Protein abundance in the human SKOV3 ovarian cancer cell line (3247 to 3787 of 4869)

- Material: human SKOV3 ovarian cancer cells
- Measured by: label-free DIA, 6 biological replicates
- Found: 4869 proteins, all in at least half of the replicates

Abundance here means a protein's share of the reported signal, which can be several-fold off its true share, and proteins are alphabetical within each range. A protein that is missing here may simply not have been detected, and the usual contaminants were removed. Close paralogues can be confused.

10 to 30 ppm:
- AAMP [Q13685]
- AATF [Q9NY61]
- ABCB10 [Q9NRK6]
- ABCB6 [Q9NP58]
- ABR [Q12979]
- ABRACL [Q9P1F3]
- ABT1 [Q9ULW3]
- ACAP2 [Q15057]
- ACBD6 [Q9BR61]
- ACTR10 [Q9NZ32]
- ACY1 [Q03154]
- ADARB1 [P78563]
- ADNP [Q9H2P0]
- ADO [Q96SZ5]
- ADPGK [Q9BRR6]
- AFAP1L2 [Q8N4X5]
- AGO1 [Q9UL18]
- AGPAT5 [Q9NUQ2]
- AKAP10 [O43572]
- AKAP13 [Q12802]
- ALDH3A1 [P30838]
- ALG2 [Q9H553]
- ALG8 [Q9BVK2]
- ANAPC4 [Q9UJX5]
- ANK3 [Q12955]
- ANKHD1 [Q8IWZ3]
- ANKRD52 [Q8NB46]
- APLP2 [Q06481]
- ARAF [P10398]
- ARB2A [Q8WUF8]
- ARFIP2 [P53365]
- ARHGAP12 [Q8IWW6]
- ARHGAP18 [Q8N392]
- ARL2BP [Q9Y2Y0]
- ARL5A [Q9Y689]
- ARL6IP6 [Q8N6S5]
- ARMC6 [Q6NXE6]
- ARMC9 [Q7Z3E5]
- ARVCF [O00192]
- ASCC1 [Q8N9N2]
- ASNS [P08243]
- ATG9A [Q7Z3C6]
- ATP6AP2 [O75787]
- ATP6V1D [Q9Y5K8]
- AUP1 [Q9Y679]
- B3GAT3 [O94766]
- BABAM1 [Q9NWV8]
- BAZ1A [Q9NRL2]
- BCAR1 [P56945]
- BCCIP [Q9P287]
- BET1L [Q9NYM9]
- BID [P55957]
- BIRC6 [Q9NR09]
- BLOC1S1 [P78537]
- BPHL [Q86WA6]
- BRD4 [O60885]
- BRI3BP [Q8WY22]
- BRIX1 [Q8TDN6]
- CAMK2G [Q13555]
- CAV2 [P51636]
- CBS [P35520]
- CCNYL1 [Q8N7R7]
- CD99L2 [Q8TCZ2]
- CDC16 [Q13042]
- CDC40 [O60508]
- CDCA8 [Q53HL2]
- CDH13 [P55290]
- CDK4 [P11802]
- CDKAL1 [Q5VV42]
- CDYL [Q9Y232]
- CENPB [P07199]
- CEP170B [Q9Y4F5]
- CERT1 [Q9Y5P4]
- CETN2 [P41208]
- CHMP6 [Q96FZ7]
- CHRAC1 [Q9NRG0]
- CIAO2A [Q9H5X1]
- CISD1 [Q9NZ45]
- CLASP2 [O75122]
- CLN5 [O75503]
- CLPTM1 [O96005]
- CLYBL [Q8N0X4]
- CMAS [Q8NFW8]
- CMC2 [Q9NRP2]
- CNOT9 [Q92600]
- COA6 [Q5JTJ3]
- COBLL1 [Q53SF7]
- COG4 [Q9H9E3]
- COG5 [Q9UP83]
- COG7 [P83436]
- COMMD1 [Q8N668]
- COMMD3 [Q9UBI1]
- COMMD7 [Q86VX2]
- COMMD9 [Q9P000]
- COMT [P21964]
- CPSF4 [O95639]
- CRAT [P43155]
- CTDP1 [Q9Y5B0]
- CTDSPL2 [Q05D32]
- CTH [P32929]
- CTSC [P53634]
- CTSL [P07711]
- CTTNBP2NL [Q9P2B4]
- CUSTOS [Q96C57]
- CWC15 [Q9P013]
- CWC27 [Q6UX04]
- CYB5R1 [Q9UHQ9]
- CYP1B1 [Q16678]
- CYRIA [Q9H0Q0]
- DAP [P51397]
- DBR1 [Q9UK59]
- DCAKD [Q8WVC6]
- DCTD [P32321]
- DCUN1D5 [Q9BTE7]
- DDX28 [Q9NUL7]
- DDX41 [Q9UJV9]
- DDX49 [Q9Y6V7]
- DENND10 [Q8TCE6]
- DENND2A [Q9ULE3]
- DENND4C [Q5VZ89]
- DHODH [Q02127]
- DHX37 [Q8IY37]
- DHX38 [Q92620]
- DHX57 [Q6P158]
- DHX8 [Q14562]
- DLGAP4 [Q9Y2H0]
- DLGAP5 [Q15398]
- DNAAF10 [Q96MX6]
- DNAJB12 [Q9NXW2]
- DNAJC1 [Q96KC8]
- DNTTIP2 [Q5QJE6]
- DPF2 [Q92785]
- DPM3 [Q9P2X0]
- DR1 [Q01658]
- DTWD2 [Q8NBA8]
- DUS3L [Q96G46]
- DUSP12 [Q9UNI6]
- DYNLT3 [P51808]
- EARS2 [Q5JPH6]
- ECT2 [Q9H8V3]
- EDIL3 [O43854]
- EEFSEC [P57772]
- EHBP1 [Q8NDI1]
- EHHADH [Q08426]
- EIF2B2 [P49770]
- EIF4ENIF1 [Q9NRA8]
- ELP2 [Q6IA86]
- EMC7 [Q9NPA0]
- EMC8 [O43402]
- EML1 [O00423]
- EML2 [O95834]
- ENY2 [Q9NPA8]
- EP300/CREBBP [Q09472]
- EPN1 [Q9Y6I3]
- EPS8 [Q12929]
- ERBIN [Q96RT1]
- ERCC6L [Q2NKX8]
- EXD2 [Q9NVH0]
- EXOC1 [Q9NV70]
- EXOC5 [O00471]
- EXOSC7 [Q15024]
- FAM114A2 [Q9NRY5]
- FAM20B [O75063]
- FAM83H [Q6ZRV2]
- FAR1 [Q8WVX9]
- FBXL18 [Q96ME1]
- FCF1 [Q9Y324]
- FHOD1 [Q9Y613]
- FIS1 [Q9Y3D6]
- FKBP14 [Q9NWM8]
- FNBP1 [Q96RU3]
- FNTB [P49356]
- FPGS [Q05932]
- FUCA1 [P04066]
- FUT8 [Q9BYC5]
- FYTTD1 [Q96QD9]
- GAK [O14976]
- GAN [Q9H2C0]
- GATAD2B [Q8WXI9]
- GATC [O43716]
- GATD1 [Q8NB37]
- GBP5 [Q96PP8]
- GEMIN4 [P57678]
- GET4 [Q7L5D6]
- GGA2 [Q9UJY4]
- GGCX [P38435]
- GINS3 [Q9BRX5]
- GIT2 [Q14161]
- GLT8D1 [Q68CQ7]
- GNAI1 [P63096]
- GOLPH3 [Q9H4A6]
- GOLT1B [Q9Y3E0]
- GPD1L [Q8N335]
- GRIPAP1 [Q4V328]
- GSDME [O60443]
- GSTT1 [P30711]
- GTF3C2 [Q8WUA4]
- GTPBP1 [O00178]
- HIBCH [Q6NVY1]
- HIGD1A [Q9Y241]
- HINT3 [Q9NQE9]
- HMOX1 [P09601]
- HNRNPLL [Q8WVV9]
- HOMER3 [Q9NSC5]
- HSDL1 [Q3SXM5]
- HSPA4L [O95757]
- HTT [P42858]
- IDH3G [P51553]
- IFI16 [Q16666]
- IFIT5 [Q13325]
- ILVBL [A1L0T0]
- IMP4 [Q96G21]
- INO80 [Q9ULG1]
- INTS1 [Q8N201]
- INTS11 [Q5TA45]
- IPO11 [Q9UI26]
- ISCA1 [Q9BUE6]
- JAK1 [P23458]
- KATNAL1 [Q9BW62]
- KDM3B [Q7LBC6]
- KDSR [Q06136]
- KHDRBS3 [O75525]
- KIRREL1 [Q96J84]
- KLC4 [Q9NSK0]
- KTI12 [Q96EK9]
- LAMB2 [P55268]
- LANCL2 [Q9NS86]
- LARP4 [Q71RC2]
- LEMD3 [Q9Y2U8]
- LLPH [Q9BRT6]
- LMAN2L [Q9H0V9]
- LMO7 [Q8WWI1]
- LONP2 [Q86WA8]
- LOXL2 [Q9Y4K0]
- LRWD1 [Q9UFC0]
- LUC7L [Q9NQ29]
- LZIC [Q8WZA0]
- MAN1B1 [Q9UKM7]
- MAP2 [P11137]
- MAP2K4 [P45985]
- MAP4K5 [Q9Y4K4]
- MAP7D3 [Q8IWC1]
- MAPKAPK3 [Q16644]
- MARCHF5 [Q9NX47]
- MARK2 [Q7KZI7]
- MBD3 [O95983]
- MED17 [Q9NVC6]
- MED23 [Q9ULK4]
- MEPCE [Q7L2J0]
- MET [P08581]
- METTL26 [Q96S19]
- MFF [Q9GZY8]
- MFSD10 [Q14728]
- MGLL [Q99685]
- MIA2 [Q96PC5]
- MIA3 [Q5JRA6]
- MID1 [O15344]
- MIER1 [Q8N108]
- MINDY3 [Q9H8M7]
- MMAB [Q96EY8]
- MOCS2 [O96007]
- MORC2 [Q9Y6X9]
- MORF4L1 [Q9UBU8]
- MPDZ [O75970]
- MRM3 [Q9HC36]
- MRPL15 [Q9P015]
- MRPL39 [Q9NYK5]
- MRPL4 [Q9BYD3]
- MRPL40 [Q9NQ50]
- MRPL48 [Q96GC5]
- MRPS22 [P82650]
- MRPS26 [Q9BYN8]
- MRPS30 [Q9NP92]
- MRPS33 [Q9Y291]
- MT-ND5 [P03915]
- MTERF3 [Q96E29]
- MTPAP [Q9NVV4]
- MTX3 [Q5HYI7]
- MVB12A [Q96EY5]
- MYO5A [Q9Y4I1]
- MYO9B [Q13459]
- NAA20 [P61599]
- NAA35 [Q5VZE5]
- NCK2 [O43639]
- NDC1 [Q9BTX1]
- NEDD4L [Q96PU5]
- NEK7 [Q8TDX7]
- NELFA [Q9H3P2]
- NES [P48681]
- NF1 [P21359]
- NFS1 [Q9Y697]
- NFYC [Q13952]
- NID2 [Q14112]
- NKRF [O15226]
- NMNAT1 [Q9HAN9]
- NNT [Q13423]
- NOC3L [Q8WTT2]
- NOL10 [Q9BSC4]
- NOL6 [Q9H6R4]
- NOLC1 [Q14978]
- NOP16 [Q9Y3C1]
- NRCAM [Q92823]
- NT5C3A [Q9H0P0]
- NTMT1 [Q9BV86]
- NUB1 [Q9Y5A7]
- NUDCD3 [Q8IVD9]
- NUDT1 [P36639]
- NUDT14 [O95848]
- NUDT16L1 [Q9BRJ7]
- NUDT19 [A8MXV4]
- NUDT4 [Q9NZJ9]
- NUF2 [Q9BZD4]
- NUMBL [Q9Y6R0]
- NUP210 [Q8TEM1]
- NUP35 [Q8NFH5]
- NUSAP1 [Q9BXS6]
- OCLN [Q16625]
- OPTN [Q96CV9]
- OSBPL10 [Q9BXB5]
- OXA1L [Q15070]
- OXSR1 [O95747]
- PARP14 [Q460N5]
- PCCB [P05166]
- PCK2 [Q16822]
- PCM1 [Q15154]
- PDE1C [Q14123]
- PDHX [O00330]
- PDP1 [Q9P0J1]
- PDZD11 [Q5EBL8]
- PEX16 [Q9Y5Y5]
- PEX19 [P40855]
- PFKM [P08237]
- PHIP [Q8WWQ0]
- PHLDA1 [Q8WV24]
- PIGS [Q96S52]
- PIGT [Q969N2]
- PIH1D1 [Q9NWS0]
- PIK3R4 [Q99570]
- PIP4K2A [P48426]
- PIP5K1A [Q99755]
- PITPNA [Q00169]
- PLCG2 [P16885]
- PLEKHA5 [Q9HAU0]
- PLEKHA6 [Q9Y2H5]
- PLOD2 [O00469]
- PNO1 [Q9NRX1]
- PNPLA2 [Q96AD5]
- POFUT1 [Q9H488]
- POGZ [Q7Z3K3]
- POLD3 [Q15054]
- POLR1G [O15446]
- POP4 [O95707]
- PPM1A [P35813]
- PPOX [P50336]
- PPP1R18 [Q6NYC8]
- PPP1R1B [Q9UD71]
- PPP2R1B [P30154]
- PPP2R5A [Q15172]
- PPP2R5C [Q13362]
- PPP3R1 [P63098]
- PPP4R3B/PPP4R3A [Q5MIZ7]
- PRIM2 [P49643]
- PRKAB1 [Q9Y478]
- PRKCD [Q05655]
- PRNP [P04156]
- PRXL2A [Q9BRX8]
- PSMG3 [Q9BT73]
- PTGFRN [Q9P2B2]
- PTGR3 [Q8N4Q0]
- PTP4A2/PTP4A1 [Q12974]
- PTPN9 [P43378]
- PTPRK [Q15262]
- PTRH2 [Q9Y3E5]
- PTS [Q03393]
- PUDP [Q08623]
- PURB [Q96QR8]
- PYGM [P11217]
- QPCTL [Q9NXS2]
- QRICH1 [Q2TAL8]
- QRSL1 [Q9H0R6]
- RAB22A [Q9UL26]
- RAB35 [Q15286]
- RAB8A [P61006]
- RABGEF1 [Q9UJ41]
- RABGGTA [Q92696]
- RABGGTB [P53611]
- RABL2A/RABL2B [Q9UBK7]
- RALGPS2 [Q86X27]
- RAP2B [P61225]
- RASSF2 [P50749]
- RBBP5 [Q15291]
- RBM27 [Q9P2N5]
- RBM28 [Q9NW13]
- RETREG3 [Q86VR2]
- RFK [Q969G6]
- RHBDD1 [Q8TEB9]
- RHOB [P62745]
- RHPN2 [Q8IUC4]
- RIDA [P52758]
- RING1 [Q06587]
- RNASEH2A [O75792]
- RNASEH2B [Q5TBB1]
- RNF181 [Q9P0P0]
- RNF214 [Q8ND24]
- RNF40 [O75150]
- ROMO1 [P60602]
- RPF1 [Q9H9Y2]
- RPF2 [Q9H7B2]
- RPRD2 [Q5VT52]
- RPS19BP1 [Q86WX3]
- RPS6KB1 [P23443]
- RPUSD2 [Q8IZ73]
- RSF1 [Q96T23]
- SAAL1 [Q96ER3]
- SBNO1 [A3KN83]
- SCAF8 [Q9UPN6]
- SCARB1 [Q8WTV0]
- SEC24B [O95487]
- SEPTIN6 [Q14141]
- SGPP1 [Q9BX95]
- SHKBP1 [Q8TBC3]
- SIL1 [Q9H173]
- SLC1A4 [P43007]
- SLC33A1 [O00400]
- SLC4A1AP [Q9BWU0]
- SLTM [Q9NWH9]
- SMAD2 [Q15796]
- SMAP [O00193]
- SMAP2 [Q8WU79]
- SMG6 [Q86US8]
- SMG8 [Q8ND04]
- SNX15 [Q9NRS6]
- SORL1 [Q92673]
- SP100 [P23497]
- SPAG7 [O75391]
- SPATS2 [Q86XZ4]
- SPC25 [Q9HBM1]
- SPON1 [Q9HCB6]
- SPRYD7 [Q5W111]
- SPTBN2 [O15020]
- SREK1 [Q8WXA9]
- SRSF5 [Q13243]
- STAG2 [Q8N3U4]
- STING1 [Q86WV6]
- STK4/STK3 [Q13043]
- STOM [P27105]
- STRIP1 [Q5VSL9]
- STX8 [Q9UNK0]
- SUDS3 [Q9H7L9]
- SUGP1 [Q8IWZ8]
- SUN1 [O94901]
- SURF6 [O75683]
- SYNJ2 [O15056]
- SYNM [O15061]
- TANC1 [Q9C0D5]
- TBC1D23 [Q9NUY8]
- TCEAL4 [Q96EI5]
- TCIRG1 [Q13488]
- TEX10 [Q9NXF1]
- TEX264 [Q9Y6I9]
- TFB1M [Q8WVM0]
- TGOLN2 [O43493]
- THAP11 [Q96EK4]
- THOC3 [Q96J01]
- THOC6 [Q86W42]
- TIMM21 [Q9BVV7]
- TKFC [Q3LXA3]
- TLN2 [Q9Y4G6]
- TMA16 [Q96EY4]
- TMEM11 [P17152]
- TMEM192 [Q8IY95]
- TMEM245 [Q9H330]
- TMX2 [Q9Y320]
- TOLLIP [Q9H0E2]
- TOM1L2 [Q6ZVM7]
- TOR1A [O14656]
- TP53BP2 [Q13625]
- TP53RK [Q96S44]
- TPK1 [Q9H3S4]
- TRAPPC5 [Q8IUR0]
- TRIM33 [Q9UPN9]
- TRMT1 [Q9NXH9]
- TRMT2A [Q8IZ69]
- TRMT5 [Q32P41]
- TRMT6 [Q9UJA5]
- TRNT1 [Q96Q11]
- TRRAP [Q9Y4A5]
- TTI2 [Q6NXR4]
- TXLNG [Q9NUQ3]
- UAP1L1 [Q3KQV9]
- UBAC2 [Q8NBM4]
- UBASH3B [Q8TF42]
- UBE2C [O00762]
- UBE2L6 [O14933]
- UBE2O [Q9C0C9]
- UBE2Q1 [Q7Z7E8]
- UBQLN2 [Q9UHD9]
- UBR5 [O95071]
- UFSP2 [Q9NUQ7]
- UHRF1 [Q96T88]
- UNG [P13051]
- UPF2 [Q9HAU5]
- UPF3B [Q9BZI7]
- UQCC2 [Q9BRT2]
- URB2 [Q14146]
- URI1 [O94763]
- USE1 [Q9NZ43]
- UTP14A [Q9BVJ6]
- UTP3 [Q9NQZ2]
- UTP6 [Q9NYH9]
- UXS1 [Q8NBZ7]
- VCPIP1 [Q96JH7]
- VKORC1L1 [Q8N0U8]
- VPS13A [Q96RL7]
- VPS18 [Q9P253]
- VPS26B [Q4G0F5]
- VPS33A [Q96AX1]
- VPS52 [Q8N1B4]
- WASHC1/WASH6P [A8K0Z3]
- WASHC5 [Q12768]
- WDR13 [Q9H1Z4]
- WDR45 [Q9Y484]
- WDR45B [Q5MNZ6]
- WDR82 [Q6UXN9]
- WIPF2 [Q8TF74]
- XIAP [P98170]
- XPO5 [Q9HAV4]
- XRN1 [Q8IZH2]
- XXYLT1 [Q8NBI6]
- YY1 [P25490]
- ZDHHC13 [Q8IUH4]
- ZDHHC20 [Q5W0Z9]
- ZFYVE16 [Q7Z3T8]
- ZMAT2 [Q96NC0]
- ZNF428 [Q96B54]
- ZNF593 [O00488]
- ZNF598 [Q86UK7]
- ZNHIT2 [Q9UHR6]
- ZNRF2 [Q8NHG8]
- ZPR1 [O75312]
- ZWILCH [Q9H900]